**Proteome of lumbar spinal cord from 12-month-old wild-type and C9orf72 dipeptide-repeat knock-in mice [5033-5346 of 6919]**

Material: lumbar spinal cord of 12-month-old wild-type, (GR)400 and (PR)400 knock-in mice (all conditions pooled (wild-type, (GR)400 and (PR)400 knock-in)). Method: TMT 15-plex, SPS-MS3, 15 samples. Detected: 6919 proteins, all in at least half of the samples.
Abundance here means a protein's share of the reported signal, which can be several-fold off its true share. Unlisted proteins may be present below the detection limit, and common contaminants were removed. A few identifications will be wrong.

| gene | name | abundance (ppm) |
| --- | --- | --- |
| Slc41a3 | Solute carrier family 41 member 3 | 9 |
| Mad2l1bp | MAD2L1-binding protein | 9 |
| Grin2d | Glutamate receptor ionotropic, NMDA 2D | 9 |
| Adgrf5 | Adhesion G protein-coupled receptor F5 | 9 |
| Sdhd | Succinate dehydrogenase [ubiquinone] cytochrome b small subunit, mitochondrial | 9 |
| Atp6ap2 | Renin receptor | 9 |
| Thg1l | Probable tRNA(His) guanylyltransferase | 9 |
| Dnajc2 | DnaJ homolog subfamily C member 2 | 9 |
| Gnl3l | Guanine nucleotide-binding protein-like 3-like protein | 9 |
| Abhd17a | Alpha/beta hydrolase domain-containing protein 17A | 8.9 |
| Arfrp1 | ADP-ribosylation factor-related protein 1 | 8.9 |
| Tbrg4 | FAST kinase domain-containing protein 4 | 8.9 |
| Pofut2 | GDP-fucose protein O-fucosyltransferase 2 | 8.9 |
| Abcc5 | ATP-binding cassette sub-family C member 5 | 8.9 |
| Cd34 | Hematopoietic progenitor cell antigen CD34 | 8.9 |
| Clgn | Calmegin | 8.9 |
| Lzic | Protein LZIC | 8.9 |
| Mast4 | Microtubule-associated serine/threonine-protein kinase 4 | 8.9 |
| Zfhx4 | Zinc finger homeobox protein 4 | 8.9 |
| Cpsf1 | Cleavage and polyadenylation specificity factor subunit 1 | 8.9 |
| Mb21d2 | Nucleotidyltransferase MB21D2 | 8.9 |
| Srek1 | Splicing regulatory glutamine/lysine-rich protein 1 | 8.9 |
| Gpn1 | GPN-loop GTPase 1 | 8.9 |
| Rbbp5 | Retinoblastoma-binding protein 5 | 8.9 |
| Rrp12 | RRP12-like protein | 8.9 |
| Hpcal4 | Hippocalcin-like protein 4 | 8.9 |
| Smg1 | Serine/threonine-protein kinase SMG1 | 8.9 |
| Znf22 | Zinc finger protein 22 | 8.8 |
| Slc23a2 | Solute carrier family 23 member 2 | 8.8 |
| Polr1e | DNA-directed RNA polymerase I subunit RPA49 | 8.8 |
| Lamc3 | Laminin subunit gamma-3 | 8.8 |
| Surf1 | Surfeit locus protein 1 | 8.8 |
| Nup43 | Nucleoporin Nup43 | 8.8 |
| Mrpl33 | Large ribosomal subunit protein bL33m | 8.8 |
| Cmtm4 | CKLF-like MARVEL transmembrane domain-containing protein 4 | 8.7 |
| Ythdc2 | 3'-5' RNA helicase YTHDC2 | 8.7 |
| Vamp2 | Vesicle-associated membrane protein 2 | 8.7 |
| Tle4/Tle1 | Transducin-like enhancer protein 4 | 8.7 |
| Znf598 | E3 ubiquitin-protein ligase ZNF598 | 8.7 |
| Tyw5 | tRNA wybutosine-synthesizing protein 5 | 8.7 |
| Lipt2 | Octanoyl-[acyl-carrier-protein]:protein N-octanoyltransferase LIPT2, mitochondrial | 8.7 |
| Usp11 | Ubiquitin carboxyl-terminal hydrolase 11 | 8.7 |
| Dgkz | Diacylglycerol kinase zeta | 8.7 |
| Sdc3 | Syndecan-3 | 8.7 |
| Mrps2 | Small ribosomal subunit protein uS2m | 8.7 |
| Ptbp3 | Polypyrimidine tract-binding protein 3 | 8.7 |
| Pla2g15 | Lysosomal phospholipase A and acyltransferase | 8.7 |
| Nme7 | Nucleoside diphosphate kinase homolog 7 | 8.6 |
| Rac2 | Ras-related C3 botulinum toxin substrate 2 | 8.6 |
| Lrp1b | Low-density lipoprotein receptor-related protein 1B | 8.6 |
| Mrpl43 | Large ribosomal subunit protein mL43 | 8.6 |
| Nudt4 | Diphosphoinositol polyphosphate phosphohydrolase 2 | 8.6 |
| Crygs | Gamma-crystallin S | 8.6 |
| Sowahc | Ankyrin repeat domain-containing protein SOWAHC | 8.6 |
| Rnf213 | E3 ubiquitin-protein ligase RNF213 | 8.6 |
| Gpc6 | Glypican-6 | 8.6 |
| Mb | Myoglobin | 8.6 |
| Lmf1 | Lipase maturation factor 1 | 8.6 |
| Crebbp | Histone lysine acetyltransferase CREBBP | 8.6 |
| Ythdf2 | YTH domain-containing family protein 2 | 8.5 |
| Cdc42ep2 | Cdc42 effector protein 2 | 8.5 |
| Bend6 | BEN domain-containing protein 6 | 8.5 |
| Coa5 | Cytochrome c oxidase assembly factor 5 | 8.5 |
| Sdk2 | Protein sidekick-2 | 8.5 |
| Ngp | Neutrophilic granule protein | 8.5 |
| Frs2 | Fibroblast growth factor receptor substrate 2 | 8.5 |
| Fbxo30 | F-box only protein 30 | 8.5 |
| Exosc9 | Exosome complex component RRP45 | 8.5 |
| Fbxo38 | F-box only protein 38 | 8.5 |
| Sharpin | Sharpin | 8.5 |
| Urm1 | Ubiquitin-related modifier 1 | 8.5 |
| Pdcl | Phosducin-like protein | 8.5 |
| Mtmr12 | Myotubularin-related protein 12 | 8.5 |
| Lingo1 | Leucine-rich repeat and immunoglobulin-like domain-containing nogo receptor-interacting protein 1 | 8.5 |
| Cdh6 | Cadherin-6 | 8.5 |
| Phka2 | Phosphorylase b kinase regulatory subunit alpha, liver isoform | 8.5 |
| Etfrf1 | Electron transfer flavoprotein regulatory factor 1 | 8.5 |
| Arhgap24 | Rho GTPase-activating protein 24 | 8.4 |
| Nop16 | Nucleolar protein 16 | 8.4 |
| Qprt | Nicotinate-nucleotide pyrophosphorylase [carboxylating] | 8.4 |
| Timm17b | Mitochondrial import inner membrane translocase subunit Tim17-B | 8.4 |
| Mpp7 | MAGUK p55 subfamily member 7 | 8.4 |
| Smarcb1 | SWI/SNF-related matrix-associated actin-dependent regulator of chromatin subfamily B member 1 | 8.4 |
| Rasip1 | Ras-interacting protein 1 | 8.4 |
| Slc1a1 | Excitatory amino acid transporter 3 | 8.4 |
| Angel2 | Protein angel homolog 2 | 8.4 |
| Mrps35 | Small ribosomal subunit protein mS35 | 8.4 |
| Paqr4 | Progestin and adipoQ receptor family member 4 | 8.4 |
| Pecr | Peroxisomal trans-2-enoyl-CoA reductase | 8.4 |
| Rnf40 | E3 ubiquitin-protein ligase BRE1B | 8.3 |
| Serinc3 | Serine incorporator 3 | 8.3 |
| Cpn2 | Carboxypeptidase N subunit 2 | 8.3 |
| Stk11 | Serine/threonine-protein kinase STK11 | 8.3 |
| Rraga | Ras-related GTP-binding protein A | 8.3 |
| Grip1 | Glutamate receptor-interacting protein 1 | 8.3 |
| Stard7 | StAR-related lipid transfer protein 7, mitochondrial | 8.3 |
| Stim2 | Stromal interaction molecule 2 | 8.3 |
| Fmo2 | Dimethylaniline monooxygenase [N-oxide-forming] 2 | 8.3 |
| Psmg2 | Proteasome assembly chaperone 2 | 8.3 |
| Cers4 | Ceramide synthase 4 | 8.3 |
| Znrd2 | Protein ZNRD2 | 8.3 |
| Wwc1 | Protein KIBRA | 8.3 |
| Cuedc2 | CUE domain-containing protein 2 | 8.3 |
| Mrpl19 | Large ribosomal subunit protein bL19m | 8.3 |
| Irf2bp2 | Interferon regulatory factor 2-binding protein 2 | 8.3 |
| Fam50a | Protein FAM50A | 8.3 |
| Scarb2 | Lysosome membrane protein 2 | 8.3 |
| Zmym2 | Zinc finger MYM-type protein 2 | 8.3 |
| Tmem126b | Complex I assembly factor TMEM126B, mitochondrial | 8.2 |
| Itm2b | Integral membrane protein 2B | 8.2 |
| Atg2a | Autophagy-related protein 2 homolog A | 8.2 |
| Lrch1 | Leucine-rich repeat and calponin homology domain-containing protein 1 | 8.2 |
| Dhcr24 | Delta(24)-sterol reductase | 8.2 |
| Khnyn | Protein KHNYN | 8.2 |
| Ogfod1 | Prolyl 3-hydroxylase OGFOD1 | 8.2 |
| C9 | Complement component C9 | 8.2 |
| Dguok | Deoxyguanosine kinase, mitochondrial | 8.2 |
| Prelid3a | PRELI domain containing protein 3A | 8.2 |
| Ppil2 | RING-type E3 ubiquitin-protein ligase PPIL2 | 8.2 |
| Mthfs | 5-formyltetrahydrofolate cyclo-ligase | 8.2 |
| Aup1 | Lipid droplet-regulating VLDL assembly factor AUP1 | 8.2 |
| Spon1 | Spondin-1 | 8.2 |
| Snx25 | Sorting nexin-25 | 8.2 |
| Acad11 | Acyl-CoA dehydrogenase family member 11 | 8.2 |
| Hypk | Huntingtin-interacting protein K | 8.2 |
| Mbd3 | Methyl-CpG-binding domain protein 3 | 8.1 |
| Lrmda | Leucine-rich melanocyte differentiation-associated protein | 8.1 |
| Gtpbp4 | GTP-binding protein 4 | 8.1 |
| Chrm2 | Muscarinic acetylcholine receptor M2 | 8.1 |
| Mfge8 | Lactadherin | 8.1 |
| Ppp1r37 | Protein phosphatase 1 regulatory subunit 37 | 8.1 |
| Cdkl5 | Cyclin-dependent kinase-like 5 | 8.1 |
| Mief1 | Mitochondrial dynamics protein MID51 | 8.1 |
| Nicn1 | Nicolin-1 | 8.1 |
| Adam15 | Disintegrin and metalloproteinase domain-containing protein 15 | 8.1 |
| Ppp1r16b | Protein phosphatase 1 regulatory inhibitor subunit 16B | 8 |
| Atp11a | Phospholipid-transporting ATPase IH | 8 |
| Nr1h4 | Bile acid receptor | 8 |
| Dvl1 | Segment polarity protein dishevelled homolog DVL-1 | 8 |
| Ttc19 | Tetratricopeptide repeat protein 19, mitochondrial | 8 |
| Xpo4 | Exportin-4 | 8 |
| Npr2 | Atrial natriuretic peptide receptor 2 | 8 |
| Alg9 | Alpha-1,2-mannosyltransferase ALG9 | 8 |
| Adgrb3 | Adhesion G protein-coupled receptor B3 | 8 |
| Plod1 | Procollagen-lysine,2-oxoglutarate 5-dioxygenase 1 | 8 |
| Cog6 | Conserved oligomeric Golgi complex subunit 6 | 8 |
| Akr1c13 | Aldo-keto reductase family 1 member C13 | 8 |
| Gmeb2 | Glucocorticoid modulatory element-binding protein 2 | 8 |
| Shroom1 | Protein Shroom1 | 8 |
| Ddhd1 | Phospholipase DDHD1 | 8 |
| Nfx1 | Transcriptional repressor NF-X1 | 8 |
| Smim20 | Small integral membrane protein 20 | 8 |
| Mrpl24 | Large ribosomal subunit protein uL24m | 8 |
| Sptlc2 | Serine palmitoyltransferase 2 | 7.9 |
| Lrfn1 | Leucine-rich repeat and fibronectin type III domain-containing protein 1 | 7.9 |
| Isg15 | Ubiquitin-like protein ISG15 | 7.9 |
| Nfix | Nuclear factor 1 X-type | 7.9 |
| Jagn1 | Protein jagunal homolog 1 | 7.9 |
| Ranbp9 | Ran-binding protein 9 | 7.9 |
| Tapt1 | Transmembrane anterior posterior transformation protein 1 | 7.9 |
| Rad21 | Double-strand-break repair protein rad21 homolog | 7.9 |
| Stk38 | Serine/threonine-protein kinase 38 | 7.9 |
| Ctbs | Di-N-acetylchitobiase | 7.9 |
| Safb2 | Scaffold attachment factor B2 | 7.9 |
| Ubac1 | Ubiquitin-associated domain-containing protein 1 | 7.9 |
| TCAIM | T-cell activation inhibitor, mitochondrial | 7.9 |
| Prkcz | Protein kinase C zeta type | 7.9 |
| Mfsd6 | Major facilitator superfamily domain-containing protein 6 | 7.8 |
| Fam219a | Protein FAM219A | 7.8 |
| Ppp4r2 | Serine/threonine-protein phosphatase 4 regulatory subunit 2 | 7.8 |
| Senp7 | Sentrin-specific protease 7 | 7.8 |
| Rpap1 | RNA polymerase II-associated protein 1 | 7.8 |
| Renbp | N-acylglucosamine 2-epimerase | 7.8 |
| Inpp5e | Phosphatidylinositol polyphosphate 5-phosphatase type IV | 7.8 |
| Cemip2 | Cell surface hyaluronidase | 7.8 |
| Trip4 | Activating signal cointegrator 1 | 7.8 |
| Pgbd5 | PiggyBac transposable element-derived protein 5 | 7.8 |
| Hrh1 | Histamine H1 receptor | 7.8 |
| Rcbtb2 | RCC1 and BTB domain-containing protein 2 | 7.7 |
| Fgfr1 | Fibroblast growth factor receptor 1 | 7.7 |
| Slc25a36 | Solute carrier family 25 member 36 | 7.7 |
| Sst | Somatostatin | 7.7 |
| Zfyve26 | Zinc finger FYVE domain-containing protein 26 | 7.7 |
| Fbxo7 | F-box only protein 7 | 7.7 |
| Unc5b | Netrin receptor UNC5B | 7.7 |
| Yy1 | Transcriptional repressor protein YY1 | 7.7 |
| Dynlt3 | Dynein light chain Tctex-type 3 | 7.7 |
| Mtmr3 | Phosphatidylinositol-3,5-bisphosphate 3-phosphatase MTMR3 | 7.7 |
| Tdrd3 | Tudor domain-containing protein 3 | 7.7 |
| Wwp2 | NEDD4-like E3 ubiquitin-protein ligase WWP2 | 7.7 |
| Lrrc7 | Leucine-rich repeat-containing protein 7 | 7.7 |
| Ttpal | Alpha-tocopherol transfer protein-like | 7.7 |
| Surf6 | Surfeit locus protein 6 | 7.7 |
| Tmem161b | Transmembrane protein 161B | 7.6 |
| Vangl2 | Vang-like protein 2 | 7.6 |
| Slc35d1 | Nucleotide sugar transporter SLC35D1 | 7.6 |
| Glcci1 | Glucocorticoid-induced transcript 1 protein | 7.6 |
| Q8K207 | Uncharacterized protein C1orf21 homolog | 7.6 |
| Sf3a2 | Splicing factor 3A subunit 2 | 7.6 |
| Rai1 | Retinoic acid-induced protein 1 | 7.5 |
| Stbd1 | Starch-binding domain-containing protein 1 | 7.5 |
| Sh3pxd2b | SH3 and PX domain-containing protein 2B | 7.5 |
| Cnot11 | CCR4-NOT transcription complex subunit 11 | 7.5 |
| Tbl1xr1 | F-box-like/WD repeat-containing protein TBL1XR1 | 7.5 |
| Nipal3 | NIPA-like protein 3 | 7.5 |
| Cnn1 | Calponin-1 | 7.5 |
| Tmem94 | Transmembrane protein 94 | 7.5 |
| Champ1 | Chromosome alignment-maintaining phosphoprotein 1 | 7.5 |
| Mtus1 | Microtubule-associated tumor suppressor 1 homolog | 7.5 |
| Gjc2 | Gap junction gamma-2 protein | 7.5 |
| Cth | Cystathionine gamma-lyase | 7.5 |
| Dcun1d3 | DCN1-like protein 3 | 7.5 |
| Triqk | Triple QxxK/R motif-containing protein | 7.5 |
| Accs | 1-aminocyclopropane-1-carboxylate synthase-like protein 1 | 7.5 |
| Pigk | GPI-anchor transamidase | 7.5 |
| Eml3 | Echinoderm microtubule-associated protein-like 3 | 7.5 |
| Dalrd3 | DALR anticodon-binding domain-containing protein 3 | 7.5 |
| Nwd2 | NACHT and WD repeat domain-containing protein 2 | 7.5 |
| Mast3 | Microtubule-associated serine/threonine-protein kinase 3 | 7.5 |
| Polr1c | DNA-directed RNA polymerases I and III subunit RPAC1 | 7.5 |
| Emc10 | ER membrane protein complex subunit 10 | 7.4 |
| Telo2 | Telomere length regulation protein TEL2 homolog | 7.4 |
| Dhrs11 | Dehydrogenase/reductase SDR family member 11 | 7.4 |
| Tbc1d1 | TBC1 domain family member 1 | 7.4 |
| Lpcat1 | Lysophosphatidylcholine acyltransferase 1 | 7.4 |
| Ppp2r2c | Serine/threonine-protein phosphatase 2A 55 kDa regulatory subunit B gamma isoform | 7.4 |
| Dnaaf10 | Dynein axonemal assembly factor 10 | 7.4 |
| Cyb5r2 | NADH-cytochrome b5 reductase 2 | 7.4 |
| Epb41l4b | Band 4.1-like protein 4B | 7.4 |
| Asb6 | Ankyrin repeat and SOCS box protein 6 | 7.4 |
| Kcnip3 | Calsenilin | 7.4 |
| Lamtor5 | Ragulator complex protein LAMTOR5 | 7.4 |
| Gatb | Glutamyl-tRNA(Gln) amidotransferase subunit B, mitochondrial | 7.4 |
| Kcnip1 | A-type potassium channel modulatory protein KCNIP1 | 7.4 |
| Ldhd | Probable D-lactate dehydrogenase, mitochondrial | 7.3 |
| Pex5 | Peroxisomal targeting signal 1 receptor | 7.3 |
| Nhsl3 | NHS-like protein 3 | 7.3 |
| Ptgis | Prostacyclin synthase | 7.3 |
| Tpgs1 | Tubulin polyglutamylase complex subunit 1 | 7.3 |
| Mrpl32 | Large ribosomal subunit protein bL32m | 7.3 |
| F3 | Tissue factor | 7.3 |
| Mrc2 | C-type mannose receptor 2 | 7.3 |
| Slc29a1 | Equilibrative nucleoside transporter 1 | 7.3 |
| Pold1 | DNA polymerase delta catalytic subunit | 7.3 |
| Gabpb2 | GA-binding protein subunit beta-2 | 7.3 |
| Galns | N-acetylgalactosamine-6-sulfatase | 7.3 |
| Qtrt1 | Queuine tRNA-ribosyltransferase catalytic subunit 1 | 7.3 |
| Pcif1 | mRNA (2'-O-methyladenosine-N(6)-)-methyltransferase | 7.3 |
| Cmc4 | Cx9C motif-containing protein 4 | 7.3 |
| Plxna2 | Plexin-A2 | 7.2 |
| Snx11 | Sorting nexin-11 | 7.2 |
| Exosc7 | Exosome complex exonuclease RRP42 | 7.2 |
| Pde4d | 3',5'-cyclic-AMP phosphodiesterase 4D | 7.2 |
| Tor1a | Torsin-1A | 7.2 |
| Vstm2a | V-set and transmembrane domain-containing protein 2A | 7.2 |
| Pdgfrb | Platelet-derived growth factor receptor beta | 7.2 |
| Slc6a2 | Sodium-dependent noradrenaline transporter | 7.2 |
| Gfod1 | Glucose-fructose oxidoreductase domain-containing protein 1 | 7.2 |
| Tma7 | Translation machinery-associated protein 7 | 7.2 |
| Camk2n2 | Calcium/calmodulin-dependent protein kinase II inhibitor 2 | 7.2 |
| Dhx57 | Putative ATP-dependent RNA helicase DHX57 | 7.2 |
| Fkbp11 | Peptidyl-prolyl cis-trans isomerase FKBP11 | 7.2 |
| Q8BN57 | Protein C3orf33 homolog | 7.2 |
| Nopchap1 | NOP protein chaperone 1 | 7.1 |
| Afap1l2 | Actin filament-associated protein 1-like 2 | 7.1 |
| Tspan9 | Tetraspanin-9 | 7.1 |
| Itgb3 | Integrin beta-3 | 7.1 |
| Exosc10 | Exosome complex component 10 | 7.1 |
| Os9 | Protein OS-9 | 7.1 |
| Ankh | Mineralization regulator ANKH | 7.1 |
| Exosc4 | Exosome complex component RRP41 | 7.1 |
| Gpatch2 | Uncharacterized protein C11orf87 homolog | 7.1 |
| Psmf1 | Proteasome inhibitor PI31 subunit | 7.1 |
| Sfr1 | Swi5-dependent recombination DNA repair protein 1 homolog | 7.1 |
| Trmt11 | tRNA (guanine(10)-N(2))-methyltransferase TRMT11 | 7.1 |
| Txnl4b | Thioredoxin-like protein 4B | 7.1 |
| Zc3h18 | Zinc finger CCCH domain-containing protein 18 | 7.1 |
| Hdac4 | Histone deacetylase 4 | 7.1 |
| Ercc1 | DNA excision repair protein ERCC-1 | 7.1 |
| Gng7 | Guanine nucleotide-binding protein G(I)/G(S)/G(O) subunit gamma-7 | 7.1 |
| Sybu | Syntabulin | 7.1 |
| Pon1 | Serum paraoxonase/arylesterase 1 | 7.1 |
| Nudt18 | 8-oxo-dGDP phosphatase NUDT18 | 7.1 |
| Itpka | Inositol-trisphosphate 3-kinase A | 7.1 |
| Senp8 | Sentrin-specific protease 8 | 7.1 |
| Q9D937 | Uncharacterized protein C11orf98 homolog | 7.1 |
| Sfxn4 | Sideroflexin-4 | 7 |
| Cldnd1 | Claudin domain-containing protein 1 | 7 |
| Mrpl55 | Large ribosomal subunit protein mL55 | 7 |
| Tax1bp3 | Tax1-binding protein 3 | 7 |
| Rnf34 | E3 ubiquitin-protein ligase RNF34 | 7 |
| Rhpn2 | Rhophilin-2 | 7 |
| Srsf9 | Serine/arginine-rich splicing factor 9 | 7 |
| Mvb12b | Multivesicular body subunit 12B | 7 |
| Ep400 | E1A-binding protein p400 | 7 |
| Q8BZJ8 | Uncharacterized protein C8orf34 homolog | 7 |
| Pdcl3 | Phosducin-like protein 3 | 7 |
| Rpa2 | Replication protein A 32 kDa subunit | 7 |
| Ube2g2 | Ubiquitin-conjugating enzyme E2 G2 | 7 |
| Dzip3 | E3 ubiquitin-protein ligase DZIP3 | 7 |
| Hdac8 | Histone deacetylase 8 | 7 |
| Smndc1 | Survival of motor neuron-related-splicing factor 30 | 7 |
| Lman2l | VIP36-like protein | 7 |
| Ptk2b | Protein-tyrosine kinase 2-beta | 7 |
| Exosc1 | Exosome complex component CSL4 | 6.9 |
| Wdr33 | pre-mRNA 3' end processing protein WDR33 | 6.9 |
| Ddx25 | ATP-dependent RNA helicase DDX25 | 6.9 |
| Gan | Gigaxonin | 6.9 |
| Prkci | Protein kinase C iota type | 6.9 |
| Yipf5 | Protein YIPF5 | 6.9 |
| Slc27a2 | Long-chain fatty acid transport protein 2 | 6.9 |
| Arid1a | AT-rich interactive domain-containing protein 1A | 6.9 |
| Ano3 | Anoctamin-3 | 6.9 |
| Nek3 | Serine/threonine-protein kinase Nek3 | 6.9 |